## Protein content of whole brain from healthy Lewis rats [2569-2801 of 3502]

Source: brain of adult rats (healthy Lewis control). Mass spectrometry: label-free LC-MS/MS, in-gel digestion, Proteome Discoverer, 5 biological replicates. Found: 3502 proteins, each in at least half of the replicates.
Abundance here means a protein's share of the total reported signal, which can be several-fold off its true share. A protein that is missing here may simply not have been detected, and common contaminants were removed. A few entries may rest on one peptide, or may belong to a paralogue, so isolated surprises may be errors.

2569. S100a9 Protein S100-A9 [9.9 ppm]
2570. Ubqln1 Ubiquilin-1 [9.9 ppm]
2571. XP_017457176.1 ubiquitin-conjugating enzyme E2 D1 isoform X1 [9.9 ppm, found in 4 of 5]
2572. Sarm1 NAD(+) hydrolase SARM1 [9.9 ppm]
2573. NP_001099990.1 Small integral membrane protein 26 [9.8 ppm]
2574. Rras Ras-related protein R-Ras [9.8 ppm]
2575. Yif1b Protein YIF1B [9.8 ppm]
2576. AAF25186.1 Voltage-gated sodium channel subunit beta1-A [9.8 ppm]
2577. XP_006242870.1 dolichyl-diphosphooligosaccharide--protein glycosyltransferase subunit STT3A isoform X1 [9.7 ppm]
2578. Hspbp1 Hsp70-binding protein 1 [9.7 ppm]
2579. EDM00334.1 rCG35703, isoform CRA_a [9.7 ppm]
2580. XP_017445175.1 major vault protein isoform X1 [9.7 ppm]
2581. EDL77343.1 ATPase, Ca++-sequestering, isoform CRA_a [9.7 ppm]
2582. NP_446112.1 Guanine nucleotide-binding protein G(I)/G(S)/G(O) subunit gamma-10 [9.7 ppm, found in 4 of 5]
2583. NP_001102337.2 Protein arginine N-methyltransferase 5 [9.7 ppm]
2584. EDL97710.1 v-raf murine sarcoma 3611 viral oncogene homolog, isoform CRA_a [9.7 ppm]
2585. NP_001099800.1 Multifunctional methyltransferase subunit TRM112-like protein [9.7 ppm]
2586. XP_006255373.1 PDZ domain-containing protein GIPC1 isoform X1 [9.6 ppm]
2587. NP_001102326.1 Vesicle-associated membrane protein 4 [9.6 ppm, found in 4 of 5]
2588. Serping1 Plasma protease C1 inhibitor [9.6 ppm]
2589. XP_006223589.1 WD repeat-containing protein 11 isoform X1 [9.6 ppm]
2590. XP_006253617.1 heterogeneous nuclear ribonucleoprotein K isoform X3 [9.6 ppm]
2591. NP_775141.2 epididymal secretory protein E1 precursor [9.6 ppm]
2592. XP_017456504.1 synaptopodin isoform X1 [9.6 ppm]
2593. Rps24 Small ribosomal subunit protein eS24 [9.5 ppm]
2594. Coro7 Coronin-7 [9.5 ppm]
2595. AAP35047.1 hearing impairment protein DFNA5, partial [9.5 ppm]
2596. Cyp11a1 Cholesterol side-chain cleavage enzyme, mitochondrial [9.5 ppm]
2597. NP_058841.1 mast cell protease 1 precursor [9.5 ppm, found in 4 of 5]
2598. Psmf1 Proteasome inhibitor PI31 subunit [9.5 ppm]
2599. Acox1 Peroxisomal acyl-coenzyme A oxidase 1 [9.5 ppm]
2600. EDM17527.1 rCG40565, isoform CRA_a [9.5 ppm]
2601. Selenot Thioredoxin reductase-like selenoprotein T [9.5 ppm]
2602. Strn3 Striatin-3 [9.4 ppm]
2603. XP_017459774.1 small nuclear ribonucleoprotein F-like [9.4 ppm]
2604. Dhtkd1 2-oxoadipate dehydrogenase complex component E1 [9.4 ppm]
2605. XP_006249627.1 serine/threonine-protein kinase ULK1 isoform X1 [9.4 ppm, found in 4 of 5]
2606. Tmed10 Transmembrane emp24 domain-containing protein 10 [9.4 ppm]
2607. XP_006233617.1 glutamate receptor ionotropic, NMDA 1 isoform X1 [9.4 ppm, found in 4 of 5]
2608. Prkcd Protein kinase C delta type [9.4 ppm]
2609. NP_001019969.2 Ubiquitin-associated protein 2-like [9.4 ppm]
2610. NP_001101341.1 F-box only protein 41 [9.4 ppm]
2611. NP_001128641.1 transmembrane protein 14C [9.4 ppm]
2612. NP_001099953.1 Grancalcin [9.4 ppm, found in 4 of 5]
2613. Pde1b Dual specificity calcium/calmodulin-dependent 3',5'-cyclic nucleotide phosphodiesterase 1B [9.4 ppm, found in 4 of 5]
2614. NP_001102277.1 COP9 signalosome complex subunit 7b [9.3 ppm]
2615. Atp5mc3 ATP synthase F(0) complex subunit C3, mitochondrial [9.3 ppm]
2616. NP_001101131.1 Zinc finger C2HC domain-containing protein 1A [9.3 ppm]
2617. NP_001119564.1 Splicing factor 3B subunit 5 [9.3 ppm, found in 3 of 5]
2618. Setd3 Actin-histidine N-methyltransferase [9.3 ppm]
2619. Nid2 Nidogen-2 [9.3 ppm, found in 4 of 5]
2620. Cbr4 3-oxoacyl-[acyl-carrier-protein] reductase [9.2 ppm]
2621. NP_001102690.1 Peroxisome biogenesis factor 1 [9.2 ppm]
2622. NP_001128312.1 CCR4-NOT transcription complex subunit 1 [9.2 ppm]
2623. NP_001120924.1 uncharacterized protein C10orf35 homolog [9.2 ppm, found in 4 of 5]
2624. NP_001156792.1 Golgi to ER traffic protein 4 homolog [9.2 ppm]
2625. XP_006256226.1 high mobility group protein HMG-I/HMG-Y isoform X3 [9.2 ppm, found in 4 of 5]
2626. Rab6a Ras-related protein Rab-6A [9.1 ppm]
2627. XP_006230407.1 syntaxin-4 isoform X1 [9.1 ppm]
2628. Cc2d1b Coiled-coil and C2 domain-containing protein 1B [9.1 ppm, found in 4 of 5]
2629. Smim20 Small integral membrane protein 20 [9.1 ppm, found in 4 of 5]
2630. XP_006235134.1 secretogranin-1 isoform X1 [9.1 ppm]
2631. XP_006249761.1 UBX domain-containing protein 4 isoform X1 [9.1 ppm]
2632. Dek Protein DEK [9 ppm]
2633. Timm22 Mitochondrial import inner membrane translocase subunit Tim22 [9 ppm, found in 4 of 5]
2634. EDM11888.1 similar to RIKEN cDNA 1810014F10 gene (predicted), isoform CRA_b [9 ppm]
2635. XP_017445713.1 LOW QUALITY PROTEIN: uncharacterized protein LOC108349632 [9 ppm, found in 4 of 5]
2636. XP_006244263.1 probable leucine--tRNA ligase, mitochondrial isoform X1 [9 ppm]
2637. XP_006225767.1 zinc finger protein 512 isoform X1 [9 ppm]
2638. EDM12555.1 rCG47344, isoform CRA_b [9 ppm, found in 4 of 5]
2639. Src Proto-oncogene tyrosine-protein kinase Src [9 ppm]
2640. Fgb Fibrinogen beta chain [8.9 ppm, found in 4 of 5]
2641. Gng7 Guanine nucleotide-binding protein G(I)/G(S)/G(O) subunit gamma-7 [8.9 ppm, found in 4 of 5]
2642. XP_006246935.1 LOW QUALITY PROTEIN: 60S ribosomal protein L10a-like isoform X1 [8.9 ppm, found in 3 of 5]
2643. XP_001066238.2 formin-like protein 2 isoform X1 [8.9 ppm]
2644. AAB06317.1 Plakoglobin [8.8 ppm]
2645. AAO33541.1 liver regeneration-related protein 1 [8.8 ppm, found in 4 of 5]
2646. XP_006234631.1 tumor protein p53-inducible protein 11 isoform X1 [8.8 ppm, found in 4 of 5]
2647. Dclk2 Serine/threonine-protein kinase DCLK2 [8.8 ppm]
2648. NP_203501.1 1-phosphatidylinositol 4,5-bisphosphate phosphodiesterase beta-3 [8.8 ppm]
2649. NP_071600.1 mast/stem cell growth factor receptor Kit precursor [8.8 ppm]
2650. Slc2a13 Proton myo-inositol cotransporter [8.8 ppm]
2651. Lrrc4b Leucine-rich repeat-containing protein 4B [8.8 ppm]
2652. Armt1 Damage-control phosphatase ARMT1 [8.8 ppm]
2653. XP_017445827.1 actin-binding LIM protein 1 isoform X26 [8.8 ppm]
2654. XP_006247499.1 rho GTPase-activating protein 23 isoform X1 [8.8 ppm]
2655. Gfm1 Elongation factor G, mitochondrial [8.8 ppm]
2656. C4 Complement C4 [8.7 ppm]
2657. XP_006239233.1 F-actin-capping protein subunit beta isoform X1 [8.7 ppm, found in 4 of 5]
2658. NP_001102604.1 Uncharacterized protein C1orf198 homolog [8.7 ppm]
2659. Ufsp2 Ufm1-specific protease 2 [8.7 ppm, found in 4 of 5]
2660. NP_001099543.1 U6 snRNA-associated Sm-like protein LSm4 [8.7 ppm, found in 3 of 5]
2661. Ephx1 Epoxide hydrolase 1 [8.7 ppm]
2662. XP_006243873.1 mannose-1-phosphate guanyltransferase beta isoform X1 [8.7 ppm]
2663. NP_001100399.1 Coatomer subunit gamma-2 [8.6 ppm]
2664. XP_006229128.1 carnitine O-palmitoyltransferase 1, brain isoform isoform X1 [8.6 ppm]
2665. Prkcb Protein kinase C beta type [8.6 ppm]
2666. EDM12031.1 EPS8-like 2 (predicted), isoform CRA_c [8.6 ppm]
2667. Pfkm ATP-dependent 6-phosphofructokinase, muscle type [8.6 ppm]
2668. NP_001171543.1 E3 ubiquitin-protein ligase UBR1 [8.6 ppm]
2669. NP_001013948.2 EKC/KEOPS complex subunit TPRKB [8.5 ppm]
2670. Rpl3 Large ribosomal subunit protein uL3 [8.5 ppm]
2671. Plbd2 Putative phospholipase B-like 2 [8.5 ppm]
2672. Nt5c3b 7-methylguanosine phosphate-specific 5'-nucleotidase [8.5 ppm]
2673. Kpna5 Importin subunit alpha-6 [8.5 ppm]
2674. NP_001099999.1 Kinesin-like protein KIF3B [8.5 ppm, found in 4 of 5]
2675. XP_006247969.1 fructosamine-3-kinase isoform X1 [8.5 ppm]
2676. Gamt Guanidinoacetate N-methyltransferase [8.4 ppm, found in 4 of 5]
2677. Jagn1 Protein jagunal homolog 1 [8.4 ppm]
2678. XP_006246283.1 long-chain-fatty-acid--CoA ligase 6 isoform X1 [8.4 ppm]
2679. A2m Alpha-2-macroglobulin [8.4 ppm]
2680. XP_006245338.1 dnaJ homolog subfamily B member 2 isoform X1 [8.4 ppm]
2681. Sgtb Small glutamine-rich tetratricopeptide repeat-containing protein beta [8.4 ppm]
2682. ACP50380.1 NADH dehydrogenase subunit 4 (mitochondrion) [8.4 ppm]
2683. NP_001120791.1 ephrin type-B receptor 2 precursor [8.3 ppm]
2684. XP_006229163.1 U1 small nuclear ribonucleoprotein 70 kDa isoform X1 [8.3 ppm]
2685. XP_006229592.1 synaptic functional regulator FMR1 isoform X1 [8.3 ppm]
2686. Fn1 Fibronectin [8.3 ppm]
2687. XP_006253428.1 neutrophil antibiotic peptide NP-4 isoform X1 [8.3 ppm, found in 4 of 5]
2688. NP_001012213.1 Sideroflexin-1 [8.3 ppm]
2689. EDL91048.1 all-trans-13,14-dihydroretinol saturase, isoform CRA_b [8.3 ppm]
2690. Flnc Filamin-C [8.3 ppm, found in 4 of 5]
2691. Dlgap3 Disks large-associated protein 3 [8.2 ppm]
2692. AAC24753.1 P-glycoprotein sister [8.2 ppm, found in 3 of 5]
2693. XP_017459517.1 endoplasmic reticulum-Golgi intermediate compartment protein 1 isoform X2 [8.2 ppm, found in 4 of 5]
2694. XP_001073960.1 uncharacterized protein C2orf78 homolog [8.2 ppm, found in 4 of 5]
2695. Gnai3 Guanine nucleotide-binding protein G(i) subunit alpha-3 [8.2 ppm]
2696. Chid1 Chitinase domain-containing protein 1 [8.2 ppm, found in 4 of 5]
2697. NP_112270.2 AP-2 complex subunit alpha-2 [8.2 ppm, found in 4 of 5]
2698. AAD40891.1 insulin receptor precursor, partial [8.1 ppm, found in 4 of 5]
2699. Ralgapa1 Ral GTPase-activating protein subunit alpha-1 [8.1 ppm]
2700. NP_001013264.1 Rho guanine nucleotide exchange factor 12 [8.1 ppm]
2701. AAH86529.1 Serpinh1 protein [8.1 ppm]
2702. NP_001020573.1 uridine 5'-monophosphate synthase [8.1 ppm]
2703. XP_006237061.1 calcium/calmodulin-dependent protein kinase type 1 isoform X1 [8.1 ppm]
2704. Map1 T-kininogen 1 [8 ppm, found in 4 of 5]
2705. XP_017452941.1 protein shisa-6 homolog isoform X1 [8 ppm]
2706. NP_001128045.1 Cancer-related nucleoside-triphosphatase [8 ppm]
2707. XP_008766502.1 microtubule-associated protein tau isoform X11 [8 ppm]
2708. Idh3g Isocitrate dehydrogenase [NAD] subunit gamma 1, mitochondrial [8 ppm, found in 4 of 5]
2709. Nisch Nischarin [8 ppm]
2710. Sec13 Protein SEC13 homolog [8 ppm]
2711. Serbp1 SERPINE1 mRNA-binding protein 1 [7.9 ppm]
2712. XP_006226866.1 uncharacterized protein KIAA1211-like homolog isoform X1 [7.9 ppm, found in 4 of 5]
2713. XP_006252189.1 importin subunit alpha-4 isoform X1 [7.9 ppm]
2714. Pik3r4 Phosphoinositide 3-kinase regulatory subunit 4 [7.9 ppm]
2715. NP_001100911.1 Centriole, cilia and spindle-associated protein [7.9 ppm]
2716. Ptp4a1 Protein tyrosine phosphatase type IVA 1 [7.8 ppm, found in 4 of 5]
2717. Adgrl1 Adhesion G protein-coupled receptor L1 [7.8 ppm, found in 3 of 5]
2718. NP_001099969.1 Vacuolar protein sorting-associated protein 18 homolog [7.8 ppm]
2719. M6pr Cation-dependent mannose-6-phosphate receptor [7.8 ppm]
2720. Cpt1a Carnitine O-palmitoyltransferase 1, liver isoform [7.8 ppm]
2721. XP_006243048.1 neural cell adhesion molecule 1 isoform X2 [7.8 ppm]
2722. Rer1 Protein RER1 [7.8 ppm, found in 4 of 5]
2723. AAP86260.1 [7.8 ppm]
2724. NP_001099710.1 Serine--tRNA ligase, mitochondrial [7.8 ppm]
2725. XP_342192.1 mimitin, mitochondrial [7.7 ppm]
2726. Rpl35a Large ribosomal subunit protein eL33 [7.7 ppm]
2727. XP_006229912.1 PCTP-like protein isoform X1 [7.7 ppm, found in 4 of 5]
2728. Nenf Neudesin [7.7 ppm]
2729. EDL97391.1 rCG27793, isoform CRA_c [7.7 ppm]
2730. EDM01574.1 Microsomal glutathione S-transferase 1, isoform CRA_a [7.7 ppm, found in 4 of 5]
2731. EDM06881.1 [7.7 ppm, found in 4 of 5]
2732. XP_006229314.1 tyrosine-protein phosphatase non-receptor type 5 isoform X1 [7.7 ppm]
2733. XP_006230801.1 39S ribosomal protein L11, mitochondrial isoform X1 [7.6 ppm]
2734. Ptbp2 Polypyrimidine tract-binding protein 2 [7.6 ppm]
2735. NP_612527.2 Cysteine-rich secretory protein LCCL domain-containing 2 precursor [7.6 ppm]
2736. Camlg Guided entry of tail-anchored proteins factor CAMLG [7.6 ppm]
2737. XP_006253614.1 heterogeneous nuclear ribonucleoprotein K isoform X1 [7.6 ppm, found in 4 of 5]
2738. Mcrip1 Mapk-regulated corepressor-interacting protein 1 [7.6 ppm, found in 4 of 5]
2739. Epha5 Ephrin type-A receptor 5 [7.6 ppm]
2740. XP_008770543.1 guanine nucleotide-binding protein G(o) subunit alpha isoform X1 [7.6 ppm, found in 4 of 5]
2741. Ralb Ras-related protein Ral-B [7.6 ppm, found in 3 of 5]
2742. XP_017444890.1 ataxin-2-like protein isoform X1 [7.5 ppm]
2743. S100a10 Protein S100-A10 [7.5 ppm, found in 4 of 5]
2744. Spryd7 SPRY domain-containing protein 7 [7.5 ppm, found in 4 of 5]
2745. Camk2n2 Calcium/calmodulin-dependent protein kinase II inhibitor 2 [7.5 ppm]
2746. Erap1 Endoplasmic reticulum aminopeptidase 1 [7.5 ppm, found in 4 of 5]
2747. Rpl35 Large ribosomal subunit protein uL29 [7.5 ppm, found in 4 of 5]
2748. Cacng2 Voltage-dependent calcium channel gamma-2 subunit [7.5 ppm, found in 4 of 5]
2749. NP_001007622.1 Dehydrogenase/reductase SDR family member 1 [7.5 ppm, found in 4 of 5]
2750. NP_001009688.1 THUMP domain-containing protein 1 [7.5 ppm, found in 4 of 5]
2751. Ppp6c Serine/threonine-protein phosphatase 6 catalytic subunit [7.5 ppm]
2752. NP_001101662.1 beta-galactosidase precursor [7.5 ppm]
2753. BAF74783.1 Epidermal growth factor receptor pathway substrate 15 [7.5 ppm, found in 4 of 5]
2754. XP_006239307.1 ER membrane protein complex subunit 1 isoform X1 [7.5 ppm]
2755. XP_008761000.1 LUC7-like 2 pre-mRNA splicing factor isoform X1 [7.4 ppm]
2756. NP_001128014.1 prenylcysteine oxidase-like precursor [7.4 ppm]
2757. XP_006248831.1 dual specificity mitogen-activated protein kinase kinase 7 isoform X2 [7.4 ppm, found in 4 of 5]
2758. Ubxn1 UBX domain-containing protein 1 [7.4 ppm, found in 4 of 5]
2759. NP_001101599.1 uncharacterized protein C19orf52 homolog [7.4 ppm, found in 4 of 5]
2760. XP_006229849.1 pleckstrin homology domain-containing family B member 1 isoform X1 [7.4 ppm]
2761. NP_001077367.1 Coiled-coil domain-containing protein 92 [7.4 ppm, found in 4 of 5]
2762. Pef1 Peflin [7.4 ppm]
2763. Fxn Frataxin, mitochondrial [7.4 ppm, found in 4 of 5]
2764. EDM13024.1 amyloid beta (A4) precursor protein-binding, family A, member 1, isoform CRA_a [7.3 ppm]
2765. EDL78718.1 cubilin (intrinsic factor-cobalamin receptor), isoform CRA_b [7.3 ppm, found in 4 of 5]
2766. XP_002725194.1 protein TASOR isoform X1 [7.3 ppm, found in 4 of 5]
2767. NP_981954.1 Neural cell adhesion molecule 2 precursor [7.3 ppm, found in 3 of 5]
2768. EDL79031.1 rCG26308, isoform CRA_a [7.3 ppm, found in 4 of 5]
2769. NP_001099972.1 ubiquitin carboxyl-terminal hydrolase 8 [7.3 ppm]
2770. Anpep Aminopeptidase N [7.3 ppm]
2771. NP_001099932.1 Ragulator complex protein LAMTOR5 [7.3 ppm]
2772. Ccdc43 Coiled-coil domain-containing protein 43 [7.3 ppm]
2773. Gosr2 Golgi SNAP receptor complex member 2 [7.3 ppm]
2774. XP_002729813.2 SWI/SNF complex subunit SMARCC2 isoform X1 [7.2 ppm]
2775. XP_008770371.1 tumor necrosis factor alpha-induced protein 8 isoform X1 [7.2 ppm]
2776. NP_001102575.1 COMM domain-containing protein 6 [7.2 ppm]
2777. EDL87605.1 Adenylate cyclase 2 [7.2 ppm]
2778. XP_006234591.1 ADP-ribosylation factor GTPase-activating protein 2 isoform X1 [7.2 ppm, found in 4 of 5]
2779. XP_001067525.1 protein stum homolog isoform X1 [7.2 ppm]
2780. EDM06799.1 similar to p150 target of rapamycin (TOR)-scaffold protein containing WD-repeats (predicted) [7.2 ppm]
2781. Trip12 E3 ubiquitin-protein ligase TRIP12 [7.2 ppm, found in 4 of 5]
2782. Sqstm1 Sequestosome-1 [7.2 ppm]
2783. AAP92592.1 [7.2 ppm]
2784. XP_017455566.1 voltage-dependent calcium channel subunit alpha-2/delta-3 isoform X2 [7.2 ppm, found in 4 of 5]
2785. XP_006226619.1 dedicator of cytokinesis protein 3 isoform X1 [7.2 ppm]
2786. NP_113771.2 Structural maintenance of chromosomes protein 3 [7.2 ppm, found in 4 of 5]
2787. NP_001121111.1 Glucosylceramidase precursor [7.2 ppm]
2788. Crtc1 CREB-regulated transcription coactivator 1 [7.2 ppm, found in 4 of 5]
2789. NP_001099241.1 28S ribosomal protein S34, mitochondrial [7.1 ppm, found in 4 of 5]
2790. Cntfr Ciliary neurotrophic factor receptor subunit alpha [7.1 ppm, found in 4 of 5]
2791. Ube2z Ubiquitin-conjugating enzyme E2 Z [7.1 ppm, found in 4 of 5]
2792. Gabra6 Gamma-aminobutyric acid receptor subunit alpha-6 [7.1 ppm, found in 4 of 5]
2793. EDM12115.1 similar to ovary-specific MOB-like protein (predicted), isoform CRA_a [7.1 ppm, found in 4 of 5]
2794. XP_017456487.1 COMM domain-containing protein 10 isoform X1 [7.1 ppm]
2795. NP_001099777.2 BRISC complex subunit Abro1 [7.1 ppm]
2796. Mlycd Malonyl-CoA decarboxylase, mitochondrial [7.1 ppm]
2797. XP_006235463.1 myosin regulatory light polypeptide 9 isoform X1 [7.1 ppm]
2798. NP_001099599.1 Zinc-binding alcohol dehydrogenase domain-containing protein 2 [7 ppm]
2799. NP_001099744.1 Retinaldehyde-binding protein 1 [7 ppm, found in 4 of 5]
2800. Hnrnpf Heterogeneous nuclear ribonucleoprotein F [7 ppm, found in 4 of 5]
2801. EDL98627.1 [7 ppm, found in 4 of 5]